# ANKRD13A, ankyrin repeat domain 13A in Equus caballus

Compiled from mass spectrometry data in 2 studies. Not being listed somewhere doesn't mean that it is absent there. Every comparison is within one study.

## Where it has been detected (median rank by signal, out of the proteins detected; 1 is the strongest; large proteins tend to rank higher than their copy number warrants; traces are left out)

right atrium: #2300 of 4800 (1 study)
left ventricle: #2600 of 4500 (1 study)
left atrium: #2900 of 4500 (1 study)
superficial digital flexor tendon: #3100 of 4600 (1 study)